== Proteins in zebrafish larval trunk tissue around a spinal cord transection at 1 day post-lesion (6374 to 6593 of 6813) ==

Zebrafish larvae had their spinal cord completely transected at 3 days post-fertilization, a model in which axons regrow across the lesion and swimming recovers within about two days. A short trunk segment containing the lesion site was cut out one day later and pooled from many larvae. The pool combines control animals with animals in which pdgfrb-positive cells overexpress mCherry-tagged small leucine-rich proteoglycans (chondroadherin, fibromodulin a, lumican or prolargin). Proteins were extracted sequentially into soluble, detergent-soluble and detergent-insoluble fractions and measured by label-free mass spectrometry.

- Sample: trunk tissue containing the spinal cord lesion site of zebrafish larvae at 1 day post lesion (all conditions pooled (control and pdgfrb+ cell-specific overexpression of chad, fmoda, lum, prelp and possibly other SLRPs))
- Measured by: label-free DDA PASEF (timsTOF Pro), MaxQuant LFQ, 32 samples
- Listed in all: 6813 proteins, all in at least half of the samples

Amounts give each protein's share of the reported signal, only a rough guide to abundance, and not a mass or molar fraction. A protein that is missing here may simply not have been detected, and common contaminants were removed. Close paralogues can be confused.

mtrr (5-methyltetrahydrofolate-homocysteine methyltransferase reductase) [A0A0R4IZR6]: 4 ppm, seen in 24 of 32; pip5k1ab (Phosphatidylinositol-4-phosphate 5-kinase, type I, alpha, b) [F1QTD5]: 4 ppm, seen in 28 of 32; golph3l (Golgi phosphoprotein 3-like) [Q1L8X1]: 4 ppm, seen in 29 of 32; capn7 (Calpain 7) [A0A0R4IA57]: 4 ppm, seen in 24 of 32; inadl (PATJ crumbs cell polarity complex component) [Q1LXN3]: 4 ppm, seen in 31 of 32; zgc:158640 [A2BIN6]: 3.9 ppm, seen in 22 of 32; grb10b (Growth factor receptor-bound protein 10b) [F1QSC3]: 3.9 ppm, seen in 16 of 32; nt5c1aa (5-nucleotidase, cytosolic IAa) [B3DJ73]: 3.9 ppm, seen in 23 of 32; fam213b (Prostamide/prostaglandin F synthase) [F1QSW9]: 3.9 ppm, seen in 17 of 32; samd4a (Sterile alpha motif domain-containing 4A) [X1WG96]: 3.9 ppm, seen in 20 of 32; si:ch211-117n7.8 (Si:ch211-117n7.8) [A8E7H1]: 3.9 ppm, seen in 22 of 32; traf7 (TNF receptor-associated factor 7) [A1L1U9]: 3.9 ppm, seen in 16 of 32; si:ch211-194p6.10 (Fibrinogen C-terminal domain-containing protein) [A0A2R8QQ84]: 3.9 ppm, seen in 22 of 32; dph1 (2-(3-amino-3-carboxypropyl)histidine synthase subunit 1) [Q567W6]: 3.9 ppm, seen in 16 of 32; coil (Coilin) [B0S7K8]: 3.9 ppm, seen in 18 of 32; atp8b5a (Phospholipid-transporting ATPase) [F1Q6Y4]: 3.9 ppm, seen in 16 of 32; cyp2aa4 (Cytochrome P450, family 2, subfamily AA, polypeptide 4) [A0A0R4II65]: 3.9 ppm, seen in 28 of 32; satb2 (DNA-binding protein SATB) [A8WIP9]: 3.9 ppm, seen in 22 of 32; tango6 (Transport and golgi organization 6 homolog (Drosophila)) [A0A2R8Q2U0]: 3.9 ppm, seen in 20 of 32; ncor1 (Nuclear receptor corepressor 1) [A3QK40]: 3.9 ppm, seen in 29 of 32; cox7b (Cytochrome c oxidase subunit 7B) [B3DJA6]: 3.9 ppm, seen in 20 of 32; senp8 (SUMO peptidase family member, NEDD8-specific) [Q08CI6]: 3.8 ppm, seen in 27 of 32; mettl16 (RNA N(6)-adenosine-methyltransferase mettl16) [Q6DC64]: 3.8 ppm, seen in 21 of 32; pctp (Phosphatidylcholine transfer protein) [F6NZ18]: 3.8 ppm, seen in 22 of 32; mast2 (Microtubule-associated serine/threonine kinase 2) [A0A2R8QFD5]: 3.8 ppm, seen in 23 of 32; mapk13 (Mitogen-activated protein kinase) [E7F292]: 3.8 ppm, seen in 16 of 32; tbce (Tubulin-specific chaperone E) [Q5U378]: 3.8 ppm, seen in 22 of 32; dennd2da (DENN/MADD domain-containing 2Da) [B8JLM2]: 3.8 ppm, seen in 16 of 32; hnrnph1 (Heterogeneous nuclear ribonucleoprotein H1) [A0A0R4IZE3]: 3.8 ppm, seen in 21 of 32.
im:7138819 (Carboxypeptidase N subunit 2 precursor) [A0JMK3]: 3.8 ppm, seen in 16 of 32; LOC100331149 (Oxysterol-binding protein) [A0A2R8QT19]: 3.8 ppm, seen in 18 of 32; uhmk1 (U2AF homology motif (UHM) kinase 1) [A0A2R8Q2S8]: 3.8 ppm, seen in 22 of 32; cylda (Deubiquitinating enzyme CYLD) [F8W5E2]: 3.8 ppm, seen in 26 of 32; necab2 (N-terminal EF-hand calcium-binding protein 2) [A3KQL1]: 3.8 ppm, seen in 17 of 32; slc25a35 (Solute carrier family 25 member 35) [A3KPP4]: 3.8 ppm, seen in 23 of 32; arid4a (AT-rich interactive domain 4A (RBP1-like)) [Q499A1]: 3.8 ppm, seen in 29 of 32; lrrc31 (Leucine-rich repeat-containing 31) [A0A0R4IUQ4]: 3.8 ppm, seen in 29 of 32; katnb1 (Katanin p80 WD40 repeat-containing subunit B1) [Q7ZUV2]: 3.8 ppm, seen in 20 of 32; mnat1 (CDK-activating kinase assembly factor MAT1) [B8A5G8]: 3.8 ppm, seen in 29 of 32; fibpa (Fibroblast growth factor (acidic) intracellular-binding protein a) [A2CEN0]: 3.7 ppm, seen in 22 of 32; mpped2 (Fetal brain protein 239) [Q7ZUB6]: 3.7 ppm, seen in 22 of 32; rpap1 (RNA polymerase II-associated protein 1) [E7FGQ5]: 3.7 ppm; LOC559603 (Sulfhydryl oxidase) [F1QJL3]: 3.7 ppm, seen in 24 of 32; phkg1b (Phosphorylase kinase) [F1QE53]: 3.7 ppm, seen in 23 of 32; aptx (Aprataxin) [P61799]: 3.7 ppm, seen in 16 of 32; nrd1b (Nardilysin b (N-arginine dibasic convertase)) [Q1L985]: 3.7 ppm, seen in 22 of 32; bicd2 (Bicaudal D homolog 2 (Drosophila)) [X1WDT9]: 3.7 ppm, seen in 22 of 32; sdhaf2 (Succinate dehydrogenase assembly factor 2, mitochondrial) [A3KP74]: 3.7 ppm, seen in 16 of 32; mrpl51 (Large ribosomal subunit protein mL51) [Q5BJJ8]: 3.7 ppm, seen in 21 of 32; pex14 (Peroxin-14) [A0A2R8QMZ2]: 3.7 ppm, seen in 22 of 32; cald1b (Caldesmon 1b) [E7EZ62]: 3.7 ppm, seen in 19 of 32; kin (Kin17 DNA and RNA-binding protein) [Q5RH25]: 3.7 ppm, seen in 20 of 32; stard3 (StAR-related lipid transfer protein 3) [Q9DFS4]: 3.7 ppm, seen in 21 of 32; sipa1l1 (Signal-induced proliferation-associated 1-like 1) [A0A2R8PWT8]: 3.7 ppm, seen in 16 of 32; mbnl1 (Muscleblind-like protein 1C) [A9UH05]: 3.6 ppm, seen in 21 of 32; chtf18 (CTF18, chromosome transmission fidelity factor 18 homolog (S. cerevisiae)) [F1QF60]: 3.6 ppm, seen in 24 of 32; itgb3b (Integrin beta) [B3DIP9]: 3.6 ppm, seen in 24 of 32; trpt1 (tRNA 2'-phosphotransferase 1) [Q5EAR5]: 3.6 ppm, seen in 19 of 32.
sptlc2a (Serine palmitoyltransferase, long chain base subunit 2a) [F1QCX4]: 3.6 ppm, seen in 23 of 32; gatad2b (GATA zinc finger domain-containing 2B) [F6NIQ9]: 3.6 ppm, seen in 16 of 32; tmed4 (Transmembrane p24-trafficking protein 4) [F1R3P1]: 3.6 ppm, seen in 22 of 32; usp38 (Ubiquitin carboxyl-terminal hydrolase) [F1RBA1]: 3.6 ppm; zgc:153704 (Lipocalin-like precursor) [Q0D282]: 3.6 ppm; brap (BRCA1-associated protein) [F1Q6D7]: 3.6 ppm, seen in 23 of 32; zmp:0000000624 (Uncharacterized protein C7orf50 homolog) [E7FH60]: 3.6 ppm, seen in 21 of 32; ubr2 (E3 ubiquitin-protein ligase) [B7ZDA3]: 3.6 ppm, seen in 16 of 32; grap2b (GRB2-related adaptor protein 2b) [Q6PE32]: 3.6 ppm, seen in 22 of 32; A0A2R8RXG6 (Uncharacterized protein): 3.6 ppm, seen in 16 of 32; tnikb (TRAF2 and NCK-interacting kinase b) [Q32PQ9]: 3.6 ppm, seen in 21 of 32; lrwd1 (Leucine-rich repeat and WD repeat-containing protein 1) [B0R160]: 3.6 ppm, seen in 16 of 32; garnl3 (GTPase-activating Rap/Ran-GAP domain-like protein 3) [A5PF44]: 3.6 ppm, seen in 29 of 32; gch1 (GTP cyclohydrolase 1) [E7FGQ8]: 3.6 ppm, seen in 20 of 32; nt5e (Ecto-5-nucleotidase) [Q5PNP4]: 3.6 ppm, seen in 16 of 32; dnajc5aa (DnaJ (Hsp40) homolog, subfamily C, member 5aa) [Q6DGJ0]: 3.6 ppm, seen in 16 of 32; dstyk (Dual serine/threonine and tyrosine protein kinase) [Q4VSN1]: 3.5 ppm, seen in 26 of 32; taf2 (Transcription initiation factor TFIID subunit 2) [Q32PW3]: 3.5 ppm, seen in 19 of 32; pex5 [E9QCI9]: 3.5 ppm, seen in 23 of 32; vezf1b (Vascular endothelial zinc finger 1b) [E7F042]: 3.5 ppm, seen in 16 of 32; mrgbp (MRG/MORF4L-binding protein) [E9QJ55]: 3.5 ppm, seen in 16 of 32; si:ch1073-157b13.1 (RNA methyltransferase) [F1R4M0]: 3.5 ppm, seen in 23 of 32; LOC569603 (HECT and RLD domain-containing E3 ubiquitin protein ligase family member 1) [E7FBA7]: 3.5 ppm, seen in 16 of 32; bpgm (Phosphoglycerate mutase) [Q6DHM0]: 3.4 ppm, seen in 18 of 32; tnpo1 (Transportin 1) [F1RDR1]: 3.4 ppm, seen in 16 of 32; calcoco2 (Calcium-binding and coiled-coil domain 2) [F1QGK5]: 3.4 ppm, seen in 21 of 32; cnsta (Consortin, connexin sorting protein a) [E7FE62]: 3.4 ppm, seen in 23 of 32; im:7163673 (Mediator of DNA damage checkpoint 1) [E7FA74]: 3.4 ppm, seen in 21 of 32; pard6a (Par-6 family cell polarity regulator alpha) [A5WW50]: 3.4 ppm, seen in 27 of 32.
zgc:91849 (Uncharacterized protein) [A0A0G2KSM2]: 3.4 ppm, seen in 22 of 32; dnaja3b (DnaJ heat shock protein family (Hsp40) member A3b) [B0S5B7]: 3.4 ppm, seen in 17 of 32; pipox (Pipecolic acid oxidase) [F6P928]: 3.4 ppm, seen in 19 of 32; wwp1 (E3 ubiquitin-protein ligase) [A0A286Y9V7]: 3.4 ppm, seen in 16 of 32; pald1b (Phosphatase domain-containing paladin 1b) [A0A2R8QGM2]: 3.4 ppm, seen in 27 of 32; spata20 (Thioredox_DsbH domain-containing protein) [E7F7E2]: 3.4 ppm, seen in 21 of 32; rfx1b (Regulatory factor X, 1b (influences HLA class II expression)) [A0A2R8Q5J6]: 3.4 ppm, seen in 16 of 32; abraa (Actin-binding Rho-activating protein a) [X1WH03]: 3.4 ppm, seen in 16 of 32; ppp1r12c (Protein phosphatase 1, regulatory subunit 12C) [Q08BR9]: 3.4 ppm, seen in 19 of 32; ncoa6 (Nuclear receptor coactivator 6) [F1R869]: 3.4 ppm, seen in 24 of 32; A0A2R8QRG0 (Uncharacterized protein): 3.4 ppm, seen in 16 of 32; pdcl (Phosducin-like) [F1QTL0]: 3.4 ppm, seen in 16 of 32; rab11fip1b (RAB11 family-interacting protein 1 (class I) b) [E7F1W9]: 3.4 ppm, seen in 17 of 32; pik3c2b (Phosphatidylinositol-4-phosphate 3-kinase) [F1QWN6]: 3.4 ppm, seen in 22 of 32; gatad2ab (GATA zinc finger domain-containing 2Ab) [A0A2R8QD88]: 3.3 ppm, seen in 23 of 32; vav3a (Vav 3 guanine nucleotide exchange factor a) [F1QL28]: 3.3 ppm, seen in 23 of 32; abca1b (ATP-binding cassette, sub-family A (ABC1), member 1B) [F8W2X9]: 3.3 ppm, seen in 28 of 32; alox5a (Arachidonate 5-lipoxygenase a) [B8A697]: 3.3 ppm, seen in 20 of 32; ccdc28a (Coiled-coil domain-containing 28A) [F1QD64]: 3.3 ppm, seen in 20 of 32; fkbp5 (Peptidylprolyl isomerase) [Q801U5]: 3.3 ppm, seen in 23 of 32; dhx33 (DEAH (Asp-Glu-Ala-His) box polypeptide 33) [X1WET4]: 3.3 ppm, seen in 23 of 32; ambp (Alpha-1-microglobulin) [A7E2Q2]: 3.3 ppm, seen in 21 of 32; chmp1b (Charged multivesicular body protein 1b) [Q7ZVB1]: 3.3 ppm, seen in 16 of 32; arhgef12b (Rho guanine nucleotide exchange factor (GEF) 12b) [A0A0R4IVL9]: 3.3 ppm, seen in 24 of 32; LOC100334992 (Un-named sa911) [E7FED8]: 3.3 ppm, seen in 16 of 32; A0A0G2KSS0 (AMP-binding domain-containing protein): 3.3 ppm, seen in 16 of 32; mark3b (Non-specific serine/threonine protein kinase) [A2CEF7]: 3.3 ppm, seen in 22 of 32; A0A2R8QHG2 (Uncharacterized protein): 3.3 ppm, seen in 24 of 32; rad9a (Cell cycle checkpoint control protein) [F2Z4U5]: 3.3 ppm, seen in 21 of 32.
sap130a (Sin3A-associated protein a) [F1REK0]: 3.3 ppm, seen in 16 of 32; si:busm1-57f23.1 (Si:busm1-57f23.1) [F1R4C2]: 3.3 ppm, seen in 16 of 32; kdm5a (Lysine (K)-specific demethylase 5A) [A0A286Y9Q1]: 3.3 ppm, seen in 16 of 32; dfna5a (Gasdermin Ea) [E7F9U2]: 3.3 ppm, seen in 16 of 32; si:ch211-53f16.1 (Calcineurin-binding protein 1) [B8JLH9]: 3.3 ppm, seen in 24 of 32; znf593 (Zinc finger protein 593) [E7FCM9]: 3.3 ppm, seen in 23 of 32; si:ch211-89p3.3 (Non-specific serine/threonine protein kinase) [Q5TZ37]: 3.3 ppm, seen in 22 of 32; si:ch1073-296d18.1 [A0A2R8RJW1]: 3.2 ppm, seen in 16 of 32; zgc:162928 (Uncharacterized protein C8orf34 homolog) [A3KP40]: 3.2 ppm, seen in 16 of 32; klhl24b (Kelch-like family member 24b) [E9QHN1]: 3.2 ppm, seen in 20 of 32; zzz3 (Zinc finger, ZZ-type-containing 3) [A5PMR0]: 3.2 ppm, seen in 28 of 32; abi1b (Abl-interactor 1b) [A0A286YAJ7]: 3.2 ppm, seen in 22 of 32; kat7a (Histone acetyltransferase) [Q7ZW29]: 3.2 ppm, seen in 16 of 32; f9b (Christmas factor) [Q1RLV2]: 3.2 ppm, seen in 22 of 32; necap1 (NECAP endocytosis-associated 1) [Q6PC36]: 3.2 ppm, seen in 18 of 32; pde8b (Phosphodiesterase) [E7F286]: 3.2 ppm, seen in 16 of 32; si:dkey-199f5.8 (Beta-1,4-galactosyltransferase) [E7FCM6]: 3.2 ppm, seen in 22 of 32; CR388068.1 (Family with sequence similarity 83 member C) [E7EXI7]: 3.2 ppm, seen in 29 of 32; actr6 (Actin-related protein 6) [E9QG59]: 3.2 ppm, seen in 16 of 32; mtfmt (Methionyl-tRNA formyltransferase, mitochondrial) [F1QJ58]: 3.2 ppm, seen in 24 of 32; ubl3a (Ubiquitin-like protein) [Q6NY69]: 3.1 ppm, seen in 20 of 32; ntn1a (Netrin-1) [O42140]: 3.1 ppm, seen in 24 of 32; stk17b (Serine/threonine kinase 17B (Apoptosis-inducing)) [Q6PHV6]: 3.1 ppm, seen in 29 of 32; wdsub1 (WD repeat, SAM and U-box domain-containing protein 1) [A0AUS0]: 3.1 ppm, seen in 29 of 32; lgalslb (Galectin) [Q7ZZ26]: 3.1 ppm, seen in 30 of 32; tle2a (Si:ch211-81i17.1) [B3DJR5]: 3.1 ppm, seen in 21 of 32; slc38a10 (Solute carrier family 38 member 10) [E7F671]: 3.1 ppm, seen in 23 of 32; ada2a (Adenosine deaminase 2-A) [P58781]: 3.1 ppm, seen in 16 of 32; mcl1b (MCL1 apoptosis regulator, BCL2 family member b) [F8W4Q8]: 3.1 ppm, seen in 22 of 32.
avl9 (AVL9 homolog (S. cerevisiase)) [A0A0R4IRC7]: 3.1 ppm, seen in 23 of 32; uox (Uricase) [Q6DG85]: 3.1 ppm, seen in 16 of 32; creld2 (Cysteine-rich with EGF-like domain protein 2) [Q7SXF6]: 3.1 ppm, seen in 16 of 32; kank4 (KN motif and ankyrin repeat domains 4) [E7F3U4]: 3.1 ppm, seen in 28 of 32; islr2 (Immunoglobulin superfamily-containing leucine-rich repeat 2) [F1QNH9]: 3.1 ppm, seen in 19 of 32; higd1a (HIG1 hypoxia-inducible domain family, member 1A) [Q7ZZZ4]: 3.1 ppm, seen in 22 of 32; utp23 (UTP23 small subunit processome component) [A0A0R4IA74]: 3 ppm, seen in 20 of 32; gemin6 (Gem (nuclear organelle)-associated protein 6) [A0A140LG88]: 3 ppm, seen in 22 of 32; zfand1 (Zinc finger, AN1-type domain 1) [F1R230]: 3 ppm, seen in 19 of 32; srpk3 (SRSF protein kinase 3) [I3IS69]: 3 ppm, seen in 21 of 32; xpo6 (Exportin-6) [Q8QHJ8]: 3 ppm, seen in 27 of 32; zgc:123305 (Phosphatidate phosphatase) [E7EYV4]: 3 ppm, seen in 30 of 32; zmynd11 (Zinc finger, MYND-type-containing 11) [A0A2R8PVB4]: 3 ppm, seen in 16 of 32; zgc:174259 (Thyroxine-binding globulin) [A9JSZ7]: 3 ppm, seen in 16 of 32; impact (Protein IMPACT) [Q642J4]: 3 ppm, seen in 25 of 32; si:ch211-150e22.5 (RRM domain-containing protein) [A0A1D5NS90]: 3 ppm, seen in 22 of 32; scg2b (Secretogranin-2b) [A0JMK6]: 3 ppm, seen in 21 of 32; gatb (Glutamyl-tRNA(Gln) amidotransferase subunit B, mitochondrial) [Q7T010]: 3 ppm, seen in 22 of 32; med25 (Mediator of RNA polymerase II transcription subunit 25) [Q6PEH8]: 3 ppm, seen in 16 of 32; setd1a (SET domain-containing 1A, histone lysine methyltransferase) [E9QGQ0]: 3 ppm, seen in 31 of 32; vps26bl (Vacuolar protein sorting-associated protein 26B-like) [Q6DH23]: 3 ppm, seen in 22 of 32; si:dkey-219c3.2 (Si:dkey-219c3.2) [E7FFQ2]: 3 ppm, seen in 16 of 32; si:rp71-46j2.7 (Si:rp71-46j2.7) [A0A140LGW1]: 3 ppm, seen in 22 of 32; pacsin1b (Protein kinase C and casein kinase substrate in neurons protein 1) [Q4V920]: 3 ppm, seen in 16 of 32; srgap1 (SLIT-ROBO Rho GTPase-activating protein 1a) [F1Q4Y5]: 2.9 ppm, seen in 22 of 32; dcp2 (DCP2 decapping enzyme homolog (S. cerevisiae)) [Q803B9]: 2.9 ppm, seen in 29 of 32; foxk2b (Forkhead box protein K2) [E7FFM9]: 2.9 ppm, seen in 20 of 32; mtmr10 (Myotubularin-related protein 10) [A0JMF6]: 2.9 ppm, seen in 21 of 32; rpusd2 (RNA pseudouridine synthase domain-containing 2) [E7FFJ5]: 2.9 ppm, seen in 21 of 32.
si:dkey-177p2.16 (FinTRIM family, member 97) [Q5RIK1]: 2.9 ppm, seen in 21 of 32; nectin4b (Nectin cell adhesion molecule 4b) [A0A0R4ICR1]: 2.9 ppm, seen in 26 of 32; kiaa0513 (Uncharacterized protein KIAA0513 homolog isoform X1) [Q1LV00]: 2.9 ppm, seen in 16 of 32; mindy3 (Ubiquitin carboxyl-terminal hydrolase MINDY-3) [A0AUR5]: 2.9 ppm, seen in 16 of 32; chia.6 (Chitinase, acidic.6) [F1QJL0]: 2.9 ppm, seen in 21 of 32; apc (APC regulator of WNT-signaling pathway) [A0A0R4IWH7]: 2.9 ppm, seen in 21 of 32; tmf1 (TATA element modulatory factor 1) [F1REB9]: 2.9 ppm, seen in 19 of 32; mmp13a (Matrix metallopeptidase 13a) [F1QCX8]: 2.9 ppm, seen in 21 of 32; os9 (OS9 endoplasmic reticulum lectin) [A0A0R4IBP3]: 2.9 ppm, seen in 16 of 32; tmem62 (Transmembrane protein 62) [E7FFQ5]: 2.8 ppm, seen in 20 of 32; smg9 (Protein SMG9) [E7F7F6]: 2.8 ppm, seen in 16 of 32; mcf2la (Mcf.2 cell line-derived-transforming sequence-like a) [A0A0R4ISB6]: 2.8 ppm, seen in 17 of 32; ago3 (Protein argonaute-3) [A3KPK0]: 2.8 ppm, seen in 16 of 32; hsd17b8 (FabG (Beta-ketoacyl-[acyl-carrier-protein] reductase, E. coli) like) [Q1LWX6]: 2.8 ppm, seen in 16 of 32; lipg (Lipase, endothelial) [F1QET5]: 2.8 ppm, seen in 23 of 32; slc2a15a (Solute carrier family 2 member 15a) [A2CEX0]: 2.8 ppm, seen in 30 of 32; si:ch211-284o19.1 (Telomerase-associated protein 1) [E9QEE6]: 2.8 ppm, seen in 22 of 32; hn1b (HN1 protein) [Q6TGZ7]: 2.8 ppm, seen in 20 of 32; snx33 (Sorting nexin) [B5RHZ3]: 2.8 ppm, seen in 29 of 32; knop1 (Lysine-rich nucleolar protein 1) [B8A4H3]: 2.8 ppm, seen in 16 of 32; si:zfos-1192g2.3 (Si:zfos-1192g2.3) [E7F2E7]: 2.8 ppm, seen in 21 of 32; pdcd2l (Programmed cell death 2-like) [Q5RGB3]: 2.8 ppm, seen in 22 of 32; ern2 (Endoribonuclease) [A0A2R8RRH1]: 2.8 ppm, seen in 23 of 32; im:7147486 (Im:7147486) [E7F453]: 2.8 ppm, seen in 20 of 32; gdap2 (Ganglioside-induced differentiation-associated protein 2) [Q66HX8]: 2.7 ppm, seen in 21 of 32; tlk2 (Serine/threonine-protein kinase tousled-like 2) [Q1ECX4]: 2.7 ppm, seen in 16 of 32; rab9a (RAB9A, member RAS oncogene family) [Q0P458]: 2.7 ppm, seen in 16 of 32; hook2 (Hook microtubule-tethering protein 2) [A0A0R4IRV0]: 2.7 ppm, seen in 21 of 32; susd2 (Uncharacterized protein) [A0A0G2LAP2]: 2.7 ppm, seen in 21 of 32.
lyar (Ly1 antibody reactive homolog (mouse)) [A0A0G2L833]: 2.7 ppm, seen in 16 of 32; LOC100331431 (Transcription activation suppressor a) [E7F306]: 2.7 ppm, seen in 21 of 32; taf11 (TAF11 RNA polymerase II, TATA box-binding protein (TBP)-associated factor) [A8KBY5]: 2.7 ppm, seen in 16 of 32; entpd6 (Ectonucleoside triphosphate diphosphohydrolase 6) [A0A2R8RRE2]: 2.7 ppm, seen in 16 of 32; pcbp4 (Poly(rC)-binding protein 4) [Q7SZN9]: 2.7 ppm, seen in 16 of 32; trpm4b.2 (Transient receptor potential cation channel, subfamily M, member 4b, transient receptor potential cation channel, subfamily M, member 4b, tandem duplicate 2) [F1RC25]: 2.7 ppm, seen in 16 of 32; rasal2 (RAS protein activator-like 2) [F1QX32]: 2.7 ppm, seen in 20 of 32; ptprk (Protein-tyrosine-phosphatase) [A0A286YB50]: 2.7 ppm, seen in 25 of 32; pitpnab (Phosphatidylinositol transfer protein, alpha b) [F8W544]: 2.7 ppm, seen in 16 of 32; apbb1 (Amyloid beta (A4) precursor protein-binding, family B, member 1 (Fe65)) [E7F0N6]: 2.7 ppm, seen in 19 of 32; tacc1 (Transforming, acidic coiled-coil-containing protein 1) [F1QV49]: 2.7 ppm, seen in 16 of 32; bltp1 (Bridge-like lipid transfer protein family member 1) [A0A0R4IES7]: 2.6 ppm, seen in 16 of 32; ttc3 (RING-type E3 ubiquitin transferase) [E7EYR3]: 2.6 ppm, seen in 22 of 32; dnajb12b (DnaJ heat shock protein family (Hsp40) member B12b) [F1QW75]: 2.6 ppm, seen in 16 of 32; mylka (Myosin light chain kinase, smooth muscle) [F1R221]: 2.6 ppm, seen in 23 of 32; plxnb2b (Plexin b2b) [E7FGY1]: 2.6 ppm, seen in 17 of 32; dnajc21 (DnaJ homolog subfamily C member 21) [Q6PGY5]: 2.6 ppm, seen in 22 of 32.